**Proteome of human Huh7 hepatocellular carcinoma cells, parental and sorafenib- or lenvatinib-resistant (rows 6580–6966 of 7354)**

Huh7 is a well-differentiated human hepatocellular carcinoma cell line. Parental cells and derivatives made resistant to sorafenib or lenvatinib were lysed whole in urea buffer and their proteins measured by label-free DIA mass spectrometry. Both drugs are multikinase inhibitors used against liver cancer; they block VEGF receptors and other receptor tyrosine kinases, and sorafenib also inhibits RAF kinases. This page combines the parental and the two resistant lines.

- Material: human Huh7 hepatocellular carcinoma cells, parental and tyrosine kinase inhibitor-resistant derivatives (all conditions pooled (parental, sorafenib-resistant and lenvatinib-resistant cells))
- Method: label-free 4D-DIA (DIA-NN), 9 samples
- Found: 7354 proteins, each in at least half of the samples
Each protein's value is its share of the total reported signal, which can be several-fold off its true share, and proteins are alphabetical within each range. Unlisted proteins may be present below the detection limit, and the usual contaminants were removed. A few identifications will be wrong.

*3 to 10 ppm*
Acyl-CoA-binding domain-containing protein 4 (ACBD4); Peroxisomal succinyl-coenzyme A thioesterase (ACOT4); Peroxisomal acyl-coenzyme A oxidase 2 (ACOX2); Actin-related protein 8 (ACTR8); Disintegrin and metalloproteinase domain-containing protein 28 (ADAM28); AarF domain-containing protein kinase 1 (ADCK1); AF4/FMR2 family member 1 (AFF1); Angiogenic factor with G patch and FHA domains 1 (AGGF1); Cytosolic carboxypeptidase 1 (AGTPBP1); A-kinase anchor protein 11 (AKAP11); Angiopoietin-related protein 4 (ANGPTL4); Ankyrin repeat domain-containing protein 13A (ANKRD13A); Ankyrin repeat domain-containing protein 13D (ANKRD13D); AP-5 complex subunit zeta-1 (AP5Z1); Apoptosis-resistant E3 ubiquitin protein ligase 1 (AREL1); Rho GTPase-activating protein 19 (ARHGAP19); Rho guanine nucleotide exchange factor 28 (ARHGEF28).
Arpin (ARPIN); Histone-lysine N-methyltransferase ASH1L (ASH1L); Polycomb group protein ASXL1 (ASXL1); Cyclic AMP-dependent transcription factor ATF-6 alpha (ATF6); Cysteine protease ATG4B (ATG4B); Copper-transporting ATPase 1 (ATP7A); Ataxin-1 (ATXN1); N-acetyllactosaminide beta-1,3-N-acetylglucosaminyltransferase 2 (B3GNT2); Beta-1,4-galactosyltransferase 3 (B4GALT3); Bromo adjacent homology domain-containing 1 protein (BAHD1); B-cell CLL/lymphoma 9-like protein (BCL9L); Carotenoid-cleaving dioxygenase, mitochondrial (BCO2); BCL-6 corepressor-like protein 1 (BCORL1); Biogenesis of lysosome-related organelles complex 1 subunit 3 (BLOC1S3); Biogenesis of lysosome-related organelles complex 1 subunit 5 (BLOC1S5); BCL2/adenovirus E1B 19 kDa protein-interacting protein 3-like (BNIP3L); Bromodomain testis-specific protein (BRDT).
Uncharacterized protein C15orf39 (C15orf39); C2 domain-containing protein 2 (C2CD2); Complement C4-B (C4B); Uncharacterized protein C6orf132 (C6orf132); Carbonic anhydrase 3 (CA3); Calmodulin-regulated spectrin-associated protein 2 (CAMSAP2); E3 ubiquitin-protein ligase CBL (CBL); Coiled-coil domain-containing protein 174 (CCDC174); Coiled-coil domain-containing protein 186 (CCDC186); Coiled-coil domain-containing protein 43 (CCDC43); Coiled-coil domain-containing protein 71 (CCDC71); Coiled-coil domain-containing protein 9B (CCDC9B); G2/mitotic-specific cyclin-B2 (CCNB2); CD44 antigen (CD44); T-cell antigen CD7 (CD7); Cytidine deaminase (CDA); Cyclin-dependent kinase 6 (CDK6).
Chromodomain Y-like protein 2 (CDYL2); Centromere protein K (CENPK); Centromere protein L (CENPL); Centrosomal protein of 170 kDa protein B (CEP170B); Centrosomal protein of 41 kDa (CEP41); Centrosomal protein of 89 kDa (CEP89); Chromodomain-helicase-DNA-binding protein 9 (CHD9); Cytosolic iron-sulfur assembly component 2B (CIAO2B); Protein CLEC16A (CLEC16A); Claspin (CLSPN); CCR4-NOT transcription complex subunit 6 (CNOT6); Beta/gamma crystallin domain-containing protein 1 (CRYBG1); Macrophage colony-stimulating factor 1 (CSF1); Cysteine and glycine-rich protein 2 (CSRP2); C-terminal-binding protein 2 (CTBP2); Collagen triple helix repeat-containing protein 1 (CTHRC1); 24-hydroxycholesterol 7-alpha-hydroxylase (CYP39A1).
Disabled homolog 1 (DAB1); DDB1- and CUL4-associated factor 5 (DCAF5); DCN1-like protein 4 (DCUN1D4); Triacylglycerol hydrolase DDHD2 (DDHD2); Probable ATP-dependent RNA helicase DDX43 (DDX43); DEP domain-containing protein 1A (DEPDC1); Diacylglycerol kinase alpha (DGKA); Polyprenol dehydrogenase (DHRSX); Protein diaphanous homolog 3 (DIAPH3); Divergent protein kinase domain 1B (DIPK1B); DIS3-like exonuclease 2 (DIS3L2); DmX-like protein 2 (DMXL2); 2-(3-amino-3-carboxypropyl)histidine synthase subunit 1 (DPH1); Kinetochore-associated protein DSN1 homolog (DSN1); Dystrobrevin beta (DTNB); Dual specificity protein phosphatase 12 (DUSP12); Transcription factor E2F6 (E2F6).
EF-hand domain-containing protein D1 (EFHD1); EH domain-containing protein 2 (EHD2); Elongator complex protein 4 (ELP4); Autotaxin (ENPP2); Ectonucleotide pyrophosphatase/phosphodiesterase family member 5 (ENPP5); EGF domain-specific O-linked N-acetylglucosamine transferase (EOGT); Band 4.1-like protein 1 (EPB41L1); EPM2A-interacting protein 1 (EPM2AIP1); Exonuclease 1 (EXO1); Proteinase-activated receptor 2 (F2RL1); Protein FAM185A (FAM185A); Protein FAM83G (FAM83G); Fanconi anemia group A protein (FANCA); FERM, ARHGEF and pleckstrin domain-containing protein 2 (FARP2); F-box only protein 17 (FBXO17); F-box only protein 30 (FBXO30); Choline/ethanolamine transporter FLVCR2 (FLVCR2).
Dimethylaniline monooxygenase [N-oxide-forming] 4 (FMO4); Flavin-containing monooxygenase 5 (FMO5); Ketosamine-3-kinase (FN3KRP); Hepatocyte nuclear factor 3-alpha (FOXA1); Forkhead box protein J3 (FOXJ3); Forkhead box protein O3 (FOXO3); Forkhead box protein P2 (FOXP2); Fibroblast growth factor receptor substrate 2 (FRS2); FUN14 domain-containing protein 1 (FUNDC1); Galanin peptides (GAL); Intron Large complex component GCFC2 (GCFC2); Lysophospholipase D GDPD3 (GDPD3); GDNF family receptor alpha-1 (GFRA1); Glucose-induced degradation protein 4 homolog (GID4); DNA replication complex GINS protein SLD5 (GINS4); Gap junction gamma-1 protein (GJC1); Glucocorticoid modulatory element-binding protein 2 (GMEB2).
RAB6-interacting golgin (GORAB); Glypican-4 (GPC4); GPN-loop GTPase 1 (GPN1); Integral membrane protein GPR180 (GPR180); GREB1-like protein (GREB1L); Glutathione S-transferase Mu 2 (GSTM2); Glutathione S-transferase Mu 4 (GSTM4); Probable E3 ubiquitin-protein ligase HECTD4 (HECTD4); E3 ISG15--protein ligase HERC5 (HERC5); Heat shock factor protein 1 (HSF1); Little elongation complex subunit 2 (ICE2); Alpha-L-iduronidase (IDUA); Interferon-induced protein with tetratricopeptide repeats 5 (IFIT5); Intraflagellar transport protein 25 homolog (IFT25); Inhibitor of growth protein 2 (ING2); Integrator complex subunit 5 (INTS5); Importin-8 (IPO8).
Interferon-stimulated gene 20 kDa protein (ISG20); Inositol-3-phosphate synthase 1 (ISYNA1); Integrin beta-1-binding protein 1 (ITGB1BP1); E3 ubiquitin-protein ligase Jade-2 (JADE2); Katanin p80 WD40 repeat-containing subunit B1 (KATNB1); E3 ubiquitin-protein ligase KCMF1 (KCMF1); Lysine-specific demethylase 4A (KDM4A); Lysine-specific demethylase 5B (KDM5B); KH homology domain-containing protein 4 (KHDC4); Protein KHNYN (KHNYN); Uncharacterized protein KIAA0930 (KIAA0930); Krueppel-like factor 13 (KLF13); Outer kinetochore KNL1 complex subunit KNL1 (KNL1); Protein KTI12 homolog (KTI12); Lipopolysaccharide-binding protein (LBP); Ligand-dependent nuclear receptor corepressor-like protein (LCORL); LIM domain-binding protein 1 (LDB1).
Probable D-lactate dehydrogenase, mitochondrial (LDHD); LETM1 domain-containing protein LETM2, mitochondrial (LETM2); Leucine-rich repeat-containing G-protein coupled receptor 5 (LGR5); DNA ligase 4 (LIG4); Lipase member H (LIPH); Low-density lipoprotein receptor-related protein 11 (LRP11); Leucine-rich repeat-containing protein 42 (LRRC42); Leucine zipper transcription factor-like protein 1 (LZTFL1); Leucine-zipper-like transcriptional regulator 1 (LZTR1); MAP kinase-activating death domain protein (MADD); Membrane-associated guanylate kinase, WW and PDZ domain-containing protein 3 (MAGI3); Dual specificity mitogen-activated protein kinase kinase 4 (MAP2K4); Mitogen-activated protein kinase kinase kinase 11 (MAP3K11); Mitogen-activated protein kinase kinase kinase 7 (MAP3K7); Mitogen-activated protein kinase kinase kinase kinase 3 (MAP4K3); Mitogen-activated protein kinase 14 (MAPK14); Mitogen-activated protein kinase 8 (MAPK8).
Meiosis regulator and mRNA stability factor 1 (MARF1); Microtubule-associated serine/threonine-protein kinase 3 (MAST3); Protein MCM10 homolog (MCM10); MAPK regulated corepressor interacting protein 2 (MCRIP2); NADP-dependent malic enzyme, mitochondrial (ME3); Histone-lysine N-methyltransferase MECOM (MECOM); Mediator of RNA polymerase II transcription subunit 29 (MED29); Mediator of RNA polymerase II transcription subunit 30 (MED30); Multiple epidermal growth factor-like domains protein 8 (MEGF8); tRNA (guanine-N(7)-)-methyltransferase (METTL1); Hippocampus abundant transcript-like protein 1 (MFSD14B); Calcium uptake protein 3, mitochondrial (MICU3); Muscular LMNA-interacting protein (MLIP); Protein AF-17 (MLLT6); DBH-like monooxygenase protein 1 (MOXD1); Mannose-6-phosphate isomerase (MPI); 55 kDa erythrocyte membrane protein (MPP1).
Mpv17-like protein (MPV17L); Myb/SANT-like DNA-binding domain-containing protein 7 (MSANTD7); Mitochondrial peptide methionine sulfoxide reductase (MSRA); Microtubule cross-linking factor 2 (MTCL2); Methenyltetrahydrofolate synthase domain-containing protein (MTHFSD); Peptide chain release factor 1, mitochondrial (MTRF1); NEDD4-binding protein 2-like 2 (N4BP2L2); Beta-soluble NSF attachment protein (NAPB); Arylamine N-acetyltransferase 1 (NAT1); ATP-dependent (S)-NAD(P)H-hydrate dehydratase (NAXD); Neurobeachin-like protein 2 (NBEAL2); NFATC2-interacting protein (NFATC2IP); NF-kappa-B inhibitor-like protein 1 (NFKBIL1); Magnesium transporter NIPA2 (NIPA2); Nicotinamide/nicotinic acid mononucleotide adenylyltransferase 3 (NMNAT3); RNA-binding protein Nova-1 (NOVA1); Probable aminopeptidase NPEPL1 (NPEPL1).
Nuclear receptor subfamily 2 group C member 1 (NR2C1); Nuclear receptor subfamily 5 group A member 2 (NR5A2); Nuclear receptor-binding factor 2 (NRBF2); N-terminal Xaa-Pro-Lys N-methyltransferase 1 (NTMT1); NEDD8 ultimate buster 1 (NUB1); Bis(5'-nucleosyl)-tetraphosphatase [asymmetrical] (NUDT2); Diphosphoinositol polyphosphate phosphohydrolase 2 (NUDT4); Phosphofurin acidic cluster sorting protein 1 (PACS1); 4'-phosphopantetheine phosphatase (PANK4); Beta-parvin (PARVB); Protein PAXX (PAXX); Pre-B-cell leukemia transcription factor 1 (PBX1); Protocadherin-17 (PCDH17); Protocadherin beta-13 (PCDHB13); Polycomb group RING finger protein 1 (PCGF1); Pecanex-like protein 3 (PCNX3); Retinal rod rhodopsin-sensitive cGMP 3',5'-cyclic phosphodiesterase subunit delta (PDE6D).
Plasmanylethanolamine desaturase 1 (PEDS1); Peroxisome biogenesis factor 10 (PEX10); Peroxisome assembly protein 12 (PEX12); Peroxisome biogenesis factor 2 (PEX2); GPI inositol-deacylase (PGAP1); Sesquipedalian-1 (PHETA1); PHD finger protein 19 (PHF19); Phosphatidylinositol 4-kinase beta (PI4KB); GPI ethanolamine phosphate transferase 1 (PIGN); Phosphatidylinositol 4-phosphate 3-kinase C2 domain-containing subunit beta (PIK3C2B); Phosphatidylinositol 3-kinase regulatory subunit alpha (PIK3R1); cAMP-dependent protein kinase inhibitor beta (PKIB); Serine/threonine-protein kinase N1 (PKN1); Urokinase plasminogen activator surface receptor (PLAUR); Mitochondrial cardiolipin hydrolase (PLD6); Pleckstrin homology domain-containing family A member 1 (PLEKHA1); Pleckstrin homology domain-containing family F member 2 (PLEKHF2).
Pleckstrin homology domain-containing family H member 3 (PLEKHH3); Pleckstrin homology domain-containing family N member 1 (PLEKHN1); Pleckstrin homology domain-containing family O member 2 (PLEKHO2); Phospholipid transfer protein (PLTP); Phosphomannomutase 1 (PMM1); Protein O-mannosyl-transferase 2 (POMT2); Peroxisome proliferator-activated receptor gamma (PPARG); Protein phosphatase 1F (PPM1F); Protein phosphatase 1 regulatory subunit 16A (PPP1R16A); Melanoma antigen preferentially expressed in tumors (PRAME); 5'-AMP-activated protein kinase catalytic subunit alpha-2 (PRKAA2); Prolactin receptor (PRLR); Vitamin K-dependent protein C (PROC); Pre-mRNA-splicing factor 18 (PRPF18); PSME3-interacting protein (PSME3IP1); Proteasome assembly chaperone 3 (PSMG3); Proteasome assembly chaperone 4 (PSMG4).
Receptor-type tyrosine-protein phosphatase zeta (PTPRZ1); Peroxisomal membrane protein 2 (PXMP2); Rab11 family-interacting protein 2 (RAB11FIP2); Ribokinase (RBKS); Rabenosyn-5 (RBSN); Receptor expression-enhancing protein 3 (REEP3); Transcription factor RelB (RELB); RAB11-binding protein RELCH (RELCH); RELT-like protein 1 (RELL1); RE1-silencing transcription factor (REST); RNA exonuclease 1 homolog (REXO1); DNA-binding protein RFX5 (RFX5); Regulatory factor X-associated protein (RFXAP); RANBP2-like and GRIP domain-containing protein 8 (RGPD8); Rho-related BTB domain-containing protein 3 (RHOBTB3); RAB7A-interacting MON1-CCZ1 complex subunit 1 (RIMOC1); Serine/threonine-protein kinase RIO3 (RIOK3).
E3 ubiquitin-protein ligase RNF10 (RNF10); E3 ubiquitin-protein ligase RNF19A (RNF19A); RING finger protein 214 (RNF214); E3 ubiquitin-protein ligase RNF6 (RNF6); RNA polymerase I-specific transcription initiation factor RRN3 (RRN3); Protein RUFY3 (RUFY3); RUN domain-containing protein 1 (RUNDC1); RWD domain-containing protein 2B (RWDD2B); Protein S100-A8 (S100A8); Secernin-3 (SCRN3); Semaphorin-3C (SEMA3C); Sentrin-specific protease 7 (SENP7); Septin-6 (SEPTIN6); Neuroserpin (SERPINI1); Epsilon-sarcoglycan (SGCE); Small G protein signaling modulator 3 (SGSM3); SH3 domain and tetratricopeptide repeat-containing protein 1 (SH3TC1).
Leucine-rich repeat protein SHOC-2 (SHOC2); Protein Shroom1 (SHROOM1); Protein Shroom3 (SHROOM3); NAD-dependent protein deacetylase sirtuin-2 (SIRT2); Ski oncogene (SKI); Na(+)/citrate cotransporter (SLC13A5); Monocarboxylate transporter 9 (SLC16A9); Long-chain fatty acid transport protein 1 (SLC27A1); Long-chain fatty acid transport protein 6 (SLC27A6); Solute carrier family 45 member 4 (SLC45A4); Solute carrier family 66 member 2 (SLC66A2); Sodium-dependent neutral amino acid transporter B(0)AT2 (SLC6A15); Cystine/glutamate transporter (SLC7A11); Solute carrier organic anion transporter family member 4C1 (SLCO4C1); Nonsense-mediated mRNA decay factor SMG9 (SMG9); U11/U12 small nuclear ribonucleoprotein 35 kDa protein (SNRNP35); Ankyrin repeat domain-containing protein SOWAHC (SOWAHC).
Transcription factor SOX-5 (SOX5); Transcription factor Sp2 (SP2); Transcription factor Sp4 (SP4); Serine/threonine-protein kinase 38-like (STK38L); STE20-related kinase adapter protein beta (STRADB); Sulfotransferase 1C4 (SULT1C4); Transcription initiation protein SPT3 homolog (SUPT3H); Nesprin-3 (SYNE3); Synaptojanin-1 (SYNJ1); Synaptotagmin-11 (SYT11); Transcription initiation factor TFIID subunit 1 (TAF1); TBC1 domain family member 10A (TBC1D10A); Tubulin-specific chaperone D (TBCD); F-box-like/WD repeat-containing protein TBL1Y (TBL1Y); Telomeric repeat-binding factor 1 (TERF1); Peroxynitrite isomerase THAP4 (THAP4); Fructose-2,6-bisphosphatase TIGAR (TIGAR).
Protein timeless homolog (TIMELESS); TLE family member 5 (TLE5); TM2 domain-containing protein 3 (TM2D3); Transmembrane protein 151A (TMEM151A); Transmembrane protein 98 (TMEM98); Tumor necrosis factor receptor superfamily member 19 (TNFRSF19); Activated CDC42 kinase 1 (TNK2); Poly [ADP-ribose] polymerase tankyrase-1 (TNKS); Tensin-1 (TNS1); TNF receptor-associated factor 4 (TRAF4); E3 ubiquitin-protein ligase TRAF7 (TRAF7); Trafficking protein particle complex subunit 11 (TRAPPC11); Trafficking protein particle complex subunit 8 (TRAPPC8); E3 ubiquitin-protein ligase TRIM47 (TRIM47); Transient receptor potential cation channel subfamily M member 7 (TRPM7); Tuberin (TSC2); Tetratricopeptide repeat protein 9C (TTC9C).
TELO2-interacting protein 2 (TTI2); Gamma-tubulin complex component 4 (TUBGCP4); Ubiquitin-conjugating enzyme E2 H (UBE2H); Ubiquitin/ISG15-conjugating enzyme E2 L6 (UBE2L6); E3 ubiquitin-protein ligase UBR1 (UBR1); E3 ubiquitin-protein ligase UBR3 (UBR3); UL16-binding protein 2 (ULBP2); UL16-binding protein 3 (ULBP3); UBAP1-MVB12-associated (UMA)-domain containing protein 1 (UMAD1); Protein unc-13 homolog B (UNC13B); Ubiquinol-cytochrome c reductase complex assembly factor 5 (UQCC5); Ubiquitin carboxyl-terminal hydrolase 22 (USP22); Ubiquitin carboxyl-terminal hydrolase 46 (USP46); Vesicle-associated membrane protein 4 (VAMP4); Intermembrane lipid transfer protein VPS13D (VPS13D); Vacuolar protein sorting-associated protein 37B (VPS37B); Syndetin (VPS50).
Vacuolar protein sorting-associated protein 72 homolog (VPS72); von Willebrand factor A domain-containing protein 1 (VWA1); Actin-binding protein WASF1 (WASF1); WD repeat-containing protein 62 (WDR62); WD repeat-containing protein 64 (WDR64); WD repeat-containing protein 81 (WDR81); Protein YIF1B (YIF1B); E3 SUMO-protein ligase ZBED1 (ZBED1); Zinc finger and BTB domain-containing protein 16 (ZBTB16); Zinc finger and BTB domain-containing protein 2 (ZBTB2); Zinc finger and BTB domain-containing protein 21 (ZBTB21); Zinc finger and BTB domain-containing protein 24 (ZBTB24); Zinc finger and BTB domain-containing protein 48 (ZBTB48); Zinc finger and BTB domain-containing protein 5 (ZBTB5); Zinc finger and BTB domain-containing protein 9 (ZBTB9); Zinc finger CCHC-type and RNA-binding motif-containing protein 1 (ZCRB1); Zinc finger protein 64 (ZFP64).
Zinc finger FYVE domain-containing protein 1 (ZFYVE1); Zinc finger protein 124 (ZNF124); Zinc finger protein 134 (ZNF134); Zinc finger protein 280D (ZNF280D); Zinc finger protein 362 (ZNF362); Zinc finger protein 430 (ZNF430); Zinc finger protein 581 (ZNF581); Zinc finger protein 639 (ZNF639); Zinc finger protein 664 (ZNF664); Zinc finger protein 672 (ZNF672); Zinc finger protein 805 (ZNF805); NFX1-type zinc finger-containing protein 1 (ZNFX1); Zinc finger and SCAN domain-containing protein 5A (ZSCAN5A).